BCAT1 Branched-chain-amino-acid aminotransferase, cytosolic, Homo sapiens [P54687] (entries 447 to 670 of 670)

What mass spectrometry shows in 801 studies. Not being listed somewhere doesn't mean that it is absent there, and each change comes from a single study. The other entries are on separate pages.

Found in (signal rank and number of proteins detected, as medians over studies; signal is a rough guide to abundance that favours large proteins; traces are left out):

iPSC-derived retinal pigment epithelium; rank 4000 of 7600 (1 study)
gingival fibroblasts (Homo sapiens with Human alphaherpesvirus 1); rank 3400 of 5200 (1 study)
peripheral blood mononuclear cells; rank 3900 of 6500 (2 studies, 3600 to 4200)
peripheral blood AML blasts; rank 3700 of 5500 (1 study)
bronchial epithelial cells (Homo sapiens with Severe acute respiratory syndrome coronavirus 2); rank 3600 of 5400 (1 study)
peripheral blood leukemia cells; rank 3700 of 5600 (3 studies, 3400 to 3800)
Hep3B2.1-7 cells; rank 4000 of 6600 (1 study)
AMO-1 cells; rank 3600 of 5300 (1 study)
thoracic aorta; rank 4200 of 6800 (1 study)
induced hepatocytes; rank 4100 of 5900 (1 study)
medulloblastoma tumor; rank 4900 of 8300 (1 study)
head and neck squamous cell carcinoma tumor; rank 5300 of 9200 (1 study)
MCF-7 cells; rank 4900 of 7800 (3 studies, 4300 to 5300)
breast tumor; rank 4700 of 6700 (1 study)
OV81.2 cells; rank 5000 of 7200 (1 study)
HCT116 cells; rank 5700 of 9000 (1 study)
colorectal tumor; rank 6600 of 10000 (1 study)

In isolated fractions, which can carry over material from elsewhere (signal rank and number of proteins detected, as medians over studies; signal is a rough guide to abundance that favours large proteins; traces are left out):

IMR-90 cells, soluble fraction; rank 65 of 7100 (1 study)
glioblastoma cells, culture medium; rank 270 of 2300 (1 study)
fibroblasts, cytosol (Homo sapiens with Murine respirovirus); rank 560 of 5900 (1 study)
Man-13 embryonic stem cells, culture medium; rank 350 of 2300 (1 study)
fibroblasts, cytosol; rank 590 of 6100 (1 study)
NGP cells, plasma membrane; rank 690 of 5500 (1 study)
RPE1 cells, DNA-protein cross-links; rank 470 of 2200 (1 study)
engineered vascular tissue, soluble extract; rank 950 of 8100 (1 study)
iPSC-derived cortical neurons, insoluble fraction; rank 600 of 3200 (1 study)
SK-N-BE(2)-C cells, plasma membrane; rank 760 of 4900 (1 study)
retina, lysis buffer extract; rank 720 of 4400 (1 study)
HUVEC, culture medium; rank 610 of 3100 (1 study)
BLaER1 cells, chromatin; rank 780 of 4800 (1 study)
iPSC-derived astrocytes, extracellular vesicles; rank 680 of 3600 (1 study)
K562 cells, NP-40-soluble fraction; rank 840 of 5400 (1 study)
retina, RIPA buffer extract; rank 800 of 4600 (1 study)
mesenchymal stromal cells, extracellular vesicles; rank 560 of 2200 (1 study)
NB-EBC1 cells, plasma membrane; rank 850 of 5000 (1 study)
IMR-90 cells, insoluble fraction; rank 1000 of 7300 (1 study)
naive pluripotent stem cells, chromatin; rank 930 of 5600 (1 study)
HEK293 cells, cytosol; rank 790 of 3500 (1 study)
angular gyrus, sarkosyl-insoluble fraction; rank 870 of 4000 (1 study)
engineered vascular tissue, ECM-enriched extract (guanidine); rank 1300 of 7800 (1 study)
hippocampus, lysis buffer extract; rank 980 of 4300 (1 study)
iPSC-derived astrocytes, extracellular vesicles (Homo sapiens with JC polyomavirus); rank 930 of 3600 (1 study)
KE-37 cells, centrosomes; rank 860 of 3000 (1 study)
iPSC-derived motor neurons, synaptosomes; rank 920 of 3300 (1 study)
neuroblastoma xenograft, plasma membrane; rank 1100 of 4400 (1 study)
cancer-associated fibroblasts, culture medium; rank 1100 of 4100 (1 study)
Jurkat cells, extracellular vesicles; rank 1000 of 3600 (1 study)
Kelly cells, plasma membrane; rank 980 of 3400 (1 study)
NLF cells, plasma membrane; rank 1100 of 4300 (1 study)
pancreatic cancer cell lines, culture medium; rank 1100 of 4100 (1 study)
Huh7 cells, cytoplasm; rank 1500 of 5700 (1 study)

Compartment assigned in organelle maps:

cytosol; U2OS cells, Flp-In 293 cells, HFFF2 cells, HEK293 cells, SGBS preadipocytes, CFBE41o- cells, A549 cells
cytoplasm; MRC-5 cells, fibroblasts

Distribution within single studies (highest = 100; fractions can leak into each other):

pleura cancer cell lines 100, haematopoietic and lymphoid cancer cell lines 92, bone cancer cell lines 65, autonomic ganglia cancer cell lines 50, down to endometrium cancer cell lines 11
CAL-51 cells 100, SUM149PT cells 44, HCC1143 cells 21, MDA-MB-157 cells 21, down to MCF7 cells 12
SUM185PE cells 100, MDA-MB-231 cells 40, BT-549 cells 25, HCC1937 cells 16, down to MDA-MB-468 cells 11
neural progenitor cells 100, induced pluripotent stem cells 39, cortical neurons 8
hepatic stellate cells 100, liver sinusoidal endothelial cells 54, Kupffer cells 6
embryoid bodies 100, induced pluripotent stem cells 78, foreskin fibroblasts 45
induced pluripotent stem cells 100, HT-29 cells 11, RKO cells 6
embryonic stem cells 100, foreskin fibroblasts 63, embryoid bodies 48
ACHN cells 100, Caki-1 cells 81, ECRF24 cells 62, A-498 cells 33
RS4;11 cells 100, ME-1 cells 44, HL-60 cells 30, KG-1a cells 30, down to OCI-AML3 cells 1
Kasumi-9 cells 100, KARPAS-45 cells 61, P30-OHKUBO cells 55, RCH-ACV cells 49, down to RPMI-8402 cells 2
COR-L24 cells 100, SU.86.86 cells 53, KYSE-270 cells 8
2102Ep cells 100, embryonic stem cells 29, foreskin fibroblasts 23
SK-N-AS cells 100, Jurkat cells 85, HEK293T cells 20, CAL-33 cells 4
RPE1 cells 100, U2OS cells 91, HEK293T cells 22, HCT116 cells 2
SNU-182 cells 100, HLE cells 88, HLF cells 79, SNU-387 cells 72, down to HuH-1 cells 14
LPS141 cells 100, SK-MEL-147 cells 85, K562 cells 83, Jurkat cells 70, down to SK-MEL-2 cells 4
SW1990 cells 100, Panc 10.05 cells 11, HPAC cells 1, AsPC-1 cells 1
HepG2 cells 100, U2OS cells 54, K562 cells 44, HEK293 cells 42, down to LNCaP cells 1
GIN28 cells membranes 100, astrocytes membranes 46, GIN8 cells membranes 36
KURAMOCHI cells 100, OVSAHO cells 24, A2780 cells 4, NIH:OVCAR-3 cells 4, down to CaOV3 cells 1
fractions of neural stem cells: cytosol 100, whole 94, nucleus 21
K562 cells 100, MOLM-16 cells 91, NOMO-1 cells 46

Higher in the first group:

human A431 epidermoid carcinoma cells | gefitinib (48 h) vs untreated, both with control siRNA | 1.3-fold (n=3)
human A431 epidermoid carcinoma cells | gefitinib (48 h) vs untreated, both with BCL6 siRNA | 1.4-fold (n=3)
primary B cells isolated from human peripheral blood and cultured | EBV infection (7 days) vs uninfected | 2.2-fold (n=3)
primary B cells isolated from human peripheral blood and cultured | EBV infection (14 days) vs uninfected | 3.2-fold (n=3)
primary chronic lymphocytic leukemia B cells from peripheral blood of patients, cultured ex vivo | 48 h after BCR stimulation vs before stimulation | 2.7-fold (n=6)
primary chronic lymphocytic leukemia B cells from peripheral blood of patients, cultured ex vivo | 96 h after BCR stimulation vs before stimulation | 3.4-fold (n=6)
human HCC827 lung adenocarcinoma cells | gefitinib-resistant HCC827/GR vs parental HCC827 | 4.6-fold (n=3)
human HEK293 cells | MRPS27 knockout vs wild type | 1.7-fold (n=4)
human HEK293 cells | SDHA knockout vs control | 1.8-fold (n=3)
human HEK293 wild-type cells | hypoxia (1% O2, 1 week) vs normoxia (21% O2) | 2.3-fold (n=3)
human HEK cells with inducible His-tagged SPG7 | doxycycline-induced SPG7 E409Q vs uninduced (DMSO) | 1.6-fold (n=5)
human HEK293T cells | NDUFA8 knockout vs wild type | 1.7-fold (n=3)
human HEK293T cells | NDUFB3 knockout vs wild type | 1.5-fold (n=3)
human HEK293T cells | NDUFS2 knockout vs wild type | 2-fold (n=3)
human HEK293T cells | ATP5PD knockout vs wild type | 2.1-fold (n=3)
human HEK293T cells | 15 µM BI8626 (24 h) vs DMSO vehicle | quantified only in BI8626 (n=4)
human HEK293T cells | 10-fold excess cysteine vs complete medium (24 h) | 1.6-fold (n=4)
CD34-positive hematopoietic stem cells from mobilized peripheral blood of healthy donors, expanded in vitro | 14 days on 3D PDMS scaffolds vs day 0 | 1.9-fold (n=4)
hepatic progenitor cells (day 9 of differentiation) derived from human embryonic stem cells | HNF4A DNA-binding domain deletion vs wild type, at day 9 | 1.6-fold (n=4)
immature hepatocytes (day 16 of differentiation) derived from human embryonic stem cells | HNF4A DNA-binding domain deletion vs wild type, at day 16 | 1.9-fold (n=4)
human Huh7 hepatoma cells | SARS-CoV infection (48 h) vs mock | 1.4-fold (n=3)
H9 human embryonic stem cells differentiating into induced neurons by NGN2 induction | day 1 vs day 0 of neuronal differentiation | 1.4-fold (n=2)
H9 human embryonic stem cells differentiating into induced neurons by NGN2 induction | day 8 vs day 0 of neuronal differentiation | 1.5-fold (n=2)
H9 human embryonic stem cells differentiating into induced neurons by NGN2 induction | day 10 vs day 0 of neuronal differentiation | 1.8-fold (n=2)
H9 human embryonic stem cells differentiating into induced neurons by NGN2 induction | day 12 vs day 0 of neuronal differentiation | 2.5-fold (n=2)
human KOLF2.1J iPSCs differentiated into neurons in culture | day 7 of neuronal differentiation vs undifferentiated iPSCs | 1.7-fold (n=5)
human KOLF2.1J iPSCs differentiated into neurons in culture | day 10 of neuronal differentiation vs undifferentiated iPSCs | 1.9-fold (n=5)
human KOLF2.1J iPSCs differentiated into neurons in culture | day 14 of neuronal differentiation vs undifferentiated iPSCs | 1.8-fold (n=5)
human NGN3-inducible iPSC-derived neurons (NGN3m line) differentiated in culture | day 5 vs day 0 of doxycycline-induced NGN3 differentiation | 1.5-fold (n=3)
human K029A melanoma cells | chronic BRAF-inhibitor resistant vs parental, both DMSO-treated | 8.8-fold (n=3)
lysosomes isolated by Lyso-IP from human K562 CRISPRi cells (total lysosomal extract) | ATP6V1E1 knockdown vs non-targeting control | 1.8-fold (n=3)
kidney organoids differentiated from human induced pluripotent stem cells | day 34 vs day 22 of differentiation | 2.7-fold (n=3)
immortalized human KM155C25 skeletal muscle satellite cells | differentiation day 3 (72 h) vs proliferating myoblasts (day -1) | 1.8-fold (n=3)
immortalized human KM155C25 skeletal muscle satellite cells | differentiation day 4 (96 h) vs proliferating myoblasts (day -1) | 2.2-fold (n=3)
liver tissue of adults | autoimmune hepatitis vs metabolic dysfunction-associated steatotic liver disease | 1.6-fold (n=15)
human MO3.13 oligodendroglial cell line | PMA vs untreated | 1.5-fold (n=3)
primary human monocyte-derived macrophages differentiated in vitro from blood CD14+ monocytes | M2c (M-CSF, then IL-10) vs M1 (GM-CSF, then LPS and IFN-γ) | 2.6-fold (n=4)
human MRC-5 lung fibroblast cells | baicalein vs control, both stimulated with TGF-β1 | 1.6-fold (n=3)
monocyte-derived myeloid cells from healthy human blood donors | CAF-induced MDSC vs immature dendritic cells | 8.6-fold (n=3)
neural progenitor cells differentiated from human induced pluripotent stem cells vs human induced pluripotent stem cells | neural progenitor cells vs pluripotent stem cells | 2.6-fold (n=6)
neurons differentiated from human pluripotent stem cells | fragile X syndrome vs control | 1.9-fold (n=4)
human RC-K8 lymphoma cell clones | ZNF217 knockout vs wild type | 1.6-fold (n=4)
human RPE1 cells | RAB18 knockout vs wild type | 1.9-fold (n=3)
human RPE1 cells arrested in G1 with palbociclib | palbociclib alone (enlarged) vs palbociclib plus Torin1 for 6 days | 1.4-fold (n=3)
in vitro differentiated human SGBS adipocytes | 10 µM TBBPA vs DMSO (8 days) | 2.9-fold (n=4)
in vitro differentiated human SGBS adipocytes | 10 µM TCBPA vs DMSO (8 days) | 1.7-fold (n=4)
human SK-MEL-2 melanoma cells | CDS2 knockout vs control sgRNA | 4.8-fold (n=4)
in vitro stimulated primary human T cells | chronic vs acute stimulation at day 8 | 3.5-fold (n=3)
laser-microdissected grey matter of temporal cortex from human post-mortem brain | semantic dementia vs non-demented controls | 1.6-fold (n=22)
human wild-type THP-1 cells | PMA (24 h) vs untreated | 2.1-fold (n=4)
human U-2 OS osteosarcoma cells | CPSF6 knockdown vs non-silencing control, both at 37 °C | 1.5-fold (n=4)

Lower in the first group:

human A549 lung carcinoma cells | cisplatin vs dimethylformamide vehicle | 1.7-fold (n=5)
human A673 Ewing sarcoma cells | 3D culture vs 2D adherent culture, control shGFP cells | 1.3-fold (n=3)
adrenal gland tissue from children | adrenocortical tumour vs normal adrenal tissue | 1.5-fold (n=32)
human ASC/TERT1 adipose-derived mesenchymal stem cells carrying an empty vector | osteogenic induction for 14 days vs growth medium (day 0), mock control cells | 2-fold (n=3)
human ASC/TERT1 adipose-derived mesenchymal stem cells carrying a control shRNA vector | osteogenic induction for 14 days vs growth medium (day 0), control shRNA cells | 1.9-fold (n=3)
primary human brain astrocytes cultured from healthy cortical tissue | HIV-1 and SARS-CoV-2 co-infection vs mock | 1.5-fold (n=3)
human bone marrow-derived mesenchymal stromal cells expanded in culture | adipogenic differentiation (14 days) vs undifferentiated | 6.3-fold (n=5)
human CHLA-10 Ewing sarcoma cells with doxycycline-inducible EWSR1-FLI1 shRNA | doxycycline-induced EWSR1-FLI1 knockdown vs untreated | 1.9-fold (n=3)
cortical neurons differentiated from human induced pluripotent stem cells vs neural progenitor cells differentiated from human induced pluripotent stem cells | neurons vs neural progenitor cells | 11-fold (n=6)
10-week cortical organoids differentiated from human induced pluripotent stem cells vs human induced pluripotent stem cells (UCLiOO017-A-1 line) | cortical organoids (IDMA medium) vs undifferentiated iPSCs | 2.4-fold (n=3)
normal human dermal fibroblasts cultured in vitro | conversion into adipocyte-like cells vs non-converted fibroblasts | 6.7-fold (n=6)
human neural stem cells differentiated in culture for 14 days vs human neural stem cells in culture | 14 days of differentiation (PBS) vs undifferentiated | 2.5-fold (n=3)
adipocytes differentiated in culture from stromal vascular fraction cells of human subcutaneous adipose tissue | rosiglitazone vs solvent control | 4.5-fold (n=7)
embryoid bodies differentiated from human HS980 embryonic stem cells vs human HS980 embryonic stem cells | embryoid body differentiation vs undifferentiated stem cells | 2.1-fold (n=3)
human H9 embryonic stem cells grown on Matrigel after passage on mouse feeder fibroblasts | DAP5 shRNA knockdown vs non-targeting shRNA | 1.8-fold (n=4)
human EW-22 Ewing sarcoma cells with doxycycline-inducible EWSR1-FLI1 shRNA | doxycycline-induced EWSR1-FLI1 knockdown vs untreated | 1.5-fold (n=3)
microdissected parenchymal regions of pancreas from pancreatic ductal adenocarcinoma patients | neoplastic parenchyma vs histologically healthy acinar parenchyma | 5.2-fold (n=9)
human HEK293T cells | chronic heat stress 39 °C for 4 days vs 37 °C, wild type | 3.6-fold (n=3)
human HEK293T cells | chronic heat stress 39 °C for 4 days vs 37 °C, Hsp90α knockout | 3.5-fold (n=3)
human HEK293T cells | chronic heat stress 39 °C for 4 days vs 37 °C, Hsp90β knockout | 2.9-fold (n=3)
human HEK293T cells | cPDS vs untreated | 1.6-fold (n=5)
human induced pluripotent stem cells undergoing hepatogenic differentiation | day 12 of hepatogenic differentiation vs day 0 undifferentiated | 3.8-fold (n=4)
human induced pluripotent stem cells undergoing hepatogenic differentiation | day 12 of HC3X differentiation vs day 0 undifferentiated | 2.9-fold (n=4)
human HepG2 cells | simvastatin (25 µM, 48 h) vs vehicle control | quantified only in control (n=3, technical repeats)
human HFF-1 foreskin fibroblasts | HCMV infection (72 h) vs mock, in wild-type cells | 2.7-fold (n=4)
human HFF-1 foreskin fibroblasts | HCMV infection (48 h) vs mock, in ZAP knockout cells | 1.5-fold (n=4)
human HFF-1 foreskin fibroblasts | HCMV infection (72 h) vs mock, in ZAP knockout cells | 1.7-fold (n=4)
human HFFF-TERT fibroblasts | MG132 (from 2 h after infection) vs no MG132, in vaccinia virus infection at 12 h | 1.4-fold (n=3)
human HL-60 clone 15 cells | sodium butyrate (0.5 mM, 5 days) vs undifferentiated | 1.9-fold (n=4)
human HL-60 clone 15 cells | sodium butyrate plus IL-5 (5 days) vs undifferentiated | 1.9-fold (n=4)
induced hepatocytes differentiated from human iPSCs in culture vs human induced pluripotent stem cells | induced hepatocytes vs iPSCs, both control | 2.6-fold (n=5)
human hiPSC-derived Ngn2-induced neurons vs human hiPSCs | Ngn2-induced neurons (18 days) vs hiPSCs | 3-fold (n=2)
human iPSC-derived NGN2-induced glial-free excitatory neurons (igNeurons) differentiated from iPSCs | day 40 neurons vs undifferentiated iPSCs | 2.9-fold (n=3)
human iPSC-derived cardiomyocytes | day 60 vs day 5 of maturation, cTnC D65A mutant | 8.5-fold (n=3)
human induced pluripotent stem cells differentiated into keratinocytes in culture | passage 0 vs day 17 of differentiation | 3.2-fold (n=5)
human Ff-I01 iPSCs differentiated into hepatocyte-like cells in 2D culture | day 4 of differentiation vs day 0 iPSCs | 3.3-fold (n=2)
human Ff-I01 iPSCs differentiated into hepatocyte-like cells in 2D culture | day 7 of differentiation vs day 0 iPSCs | 9.2-fold (n=3)
human Ff-I01 iPSCs differentiated into hepatocyte-like cells in 2D culture | day 9 of differentiation vs day 0 iPSCs | 10-fold (n=3)
human Ff-I01 iPSCs differentiated into hepatocyte-like cells in 2D culture | day 11 of differentiation vs day 0 iPSCs | 12-fold (n=3); this study has 3 more such comparisons
human LX2 hepatic stellate cells | A-83-01 vs no inhibitor, both with TGFb | 1.7-fold (n=3)
human MCF-7 breast cancer cells FACS-sorted from 3D spheroids | co-culture with neural progenitor cells vs spheroids alone | 1.4-fold (n=4)
human MDA-MB-231 breast cancer cells | palbociclib (7 days) vs DMSO, in serum-containing medium | 1.4-fold (n=2)
human MOLM-13 acute myeloid leukemia cells | 0.5 µM decitabine vs untreated | 1.7-fold (n=4)
hSYN1::dTomato-positive cells FACS-sorted from telencephalic organoids grown from human H9 dual reporter stem cells | day 120 vs day 40 in hSYN1::dTomato+ neurons | 2-fold (n=3)
formalin-fixed paraffin-embedded pancreas tissue from people | acinar cell carcinoma vs normal | 3.1-fold (n=9)
formalin-fixed paraffin-embedded pancreas tissue from people | pancreatoblastoma vs normal | 3.5-fold (n=9)
formalin-fixed paraffin-embedded pancreas tissue from people | pancreatic ductal adenocarcinoma vs normal | 26-fold (n=9)
bioprinted 3D vascularized placenta barrier tissue models made from primary human trophoblasts and stroma cells | late-stage vs early-stage model | 1.8-fold (n=3)
human ReNcell neural stem cells differentiated into neurons | day 3 vs day 0 of neuronal induction, 2D culture | 1.8-fold (n=2)
human ReNcell neural stem cells differentiated into neurons | day 8 vs day 0 of neuronal induction, 2D culture | 2-fold (n=2)
human ReNcell neural stem cells differentiated into neurons | day 18 vs day 0 of neuronal induction, 2D culture | 1.8-fold (n=2)
human ReNcell neural stem cells differentiated into neurons | day 3 vs day 0 of neuronal induction, 3D culture | 1.5-fold (n=2); this study has 2 more such comparisons
human RPE1 cells arrested in G1 with palbociclib | enlarged cells vs contact-inhibited cells, both in palbociclib for 6 days | 1.5-fold (n=3)
human SH-SY5Y neuroblastoma cells | retinoic acid (7 days) vs vehicle | 4-fold (n=3)
human SH-SY5Y neuroblastoma cells | differentiated vs undifferentiated, wild type | 4.1-fold (n=3)
human SH-SY5Y neuroblastoma cells | heterozygous USP7 knockout vs wild type, differentiated | 1.5-fold (n=3)
human SH-SY5Y neuroblastoma cells | retinoic acid in 10% FBS for 6 days vs undifferentiated | 3-fold (n=3)
human SH-SY5Y neuroblastoma cells | retinoic acid then retinoic acid plus TPA in 10% FBS for 6 days vs undifferentiated | 2.4-fold (n=3)
human SH-SY5Y neuroblastoma cells | retinoic acid in 3% FBS for 6 days vs undifferentiated | 2.1-fold (n=3)
human SH-SY5Y neuroblastoma cells | retinoic acid then retinoic acid plus TPA in 3% FBS for 6 days vs undifferentiated | 2.3-fold (n=3)
sonicate fluid from arthroplasty components removed at revision surgery from people | periprosthetic joint infection vs non-infectious arthroplasty failure | 4.2-fold (n=24)
human SU-DHL-6 diffuse large B cell lymphoma cells | DOT1L inhibitor plus EZH2 inhibitor vs DMSO | 1.5-fold (n=4)
human SUM159 breast cancer cells | MZ1-resistant vs parental | 2.3-fold (n=4)
intact dorsal forebrain-enriched telencephalic organoids grown from human H9 embryonic stem cells | day 60 vs day 40 | 1.7-fold (n=3)
PMA-differentiated human THP-1 macrophages stimulated with LPS and IFNγ for 3 h | 2-bromopalmitate vs DMSO vehicle | 1.5-fold (n=3)
PMA-differentiated human THP-1 macrophages vs human THP-1 cells | PMA-differentiated M0 macrophages vs undifferentiated THP-1 monocytes | 3.6-fold (n=3)
human naive pluripotent stem cells differentiated in 2D culture toward trophectoderm | 2% DMSO vs N2B27 medium without DMSO | 2.5-fold
human U251 glioblastoma cells | 10 µM L41 (72 h) vs untreated | 1.6-fold (n=3)

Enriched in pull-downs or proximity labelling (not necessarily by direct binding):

streptavidin pull-downs of biotinylated proteins from human HEK293T cells transiently expressing APEX2 fusion proteins | GPER1-APEX2 with estradiol vs APEX2-NES control | 2.6-fold (n=3)
streptavidin pull-downs from human SH-SY5Y cells stably expressing myc-APEX2-CCNF | APEX2-CCNF biotinylation with biotin-phenol vs without biotin-phenol | quantified only in with biotin-phenol (n=3)
biotin-azide Neutravidin pull-downs of photo-crosslinked probe-labelled proteins from human SJSA-1 cells | OB-b3 probe (1 µM) vs null probe (20 µM) | quantified only in OB-b3 probe (n=4)
biotin-azide Neutravidin pull-downs of photo-crosslinked probe-labelled proteins from human SJSA-1 cells | OP-1 probe (10 µM) vs null probe (20 µM) | quantified only in OP-1 probe (n=4)

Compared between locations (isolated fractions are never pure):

Homo sapiens | embryonal carcinoma cells vs foreskin fibroblasts | 4.6-fold higher (n=3)
Homo sapiens A549 cells | late vs early endosomes, infected without amphotericin B | 2.5-fold higher (n=3)
extracellular vesicles isolated by density gradient from postmortem brain tissue of individuals with Alzheimer's disease | density fraction 4 (endo-lysosomal-enriched EVs) vs fraction 1 (plasma membrane-enriched EVs) | 2.3-fold lower (n=8)
Homo sapiens culture medium | CAF secretome vs colorectal cancer cell secretome | 1.5-fold higher (n=9)
cortical brain tissue of healthy adult humans | isolated cerebral vessels vs bulk cortical tissue | 6-fold lower (n=4)
Homo sapiens | fibroblasts vs embryonic stem cells | 17-fold lower (n=3)
Homo sapiens | fibroblasts vs iPSCs | 1.7-fold lower (n=3)
Homo sapiens | foreskin fibroblasts vs H9 embryonic stem cells | 1.5-fold lower (n=3)
Homo sapiens | foreskin fibroblasts vs HS980 embryonic stem cells | 1.6-fold lower (n=3)
Homo sapiens | immortalized HCMEC/D3 cells vs primary HBMVEC | 1.9-fold lower (n=3)
Homo sapiens | hepatic stellate cells vs hepatocytes | quantified only in Stellate cells (n=3)
Homo sapiens | HT-29 cells vs iPSCs | 9-fold lower (n=3)
Homo sapiens | hiPS cells vs HEK293 cells, both carrying inducible KRAB-dCas9 | 6.5-fold higher (n=3)
Homo sapiens iPSC-derived cortical neurons | neurites vs somata, wild-type ZNF804A | 1.8-fold higher (n=5)
Homo sapiens | KURAMOCHI vs OVSAHO cells | 4.2-fold higher (n=6)
Homo sapiens | KURAMOCHI vs NIHOVCAR3 cells | 28-fold higher (n=6)
Homo sapiens | KURAMOCHI vs CAOV3 cells | 150-fold higher (n=6)
human neural stem cells | nucleus vs whole cell input | 3.4-fold lower (n=4)
human neural stem cells | nucleus vs cytosol | 4.4-fold lower (n=4)
Homo sapiens | ductal organoids vs exocrine tissue | 4.3-fold lower (n=2)
Homo sapiens | islets vs exocrine tissue, non-pregnant | 4.3-fold lower (n=6)
Homo sapiens | RKO cells vs iPSCs | 18-fold lower (n=3)
Homo sapiens | fibroblast-like synoviocytes vs mesenchymal stromal cells | 2.2-fold lower (n=5)
Homo sapiens trophectoderm stem cells | extruded nanovesicles vs whole cell lysate | 2.8-fold lower (n=5)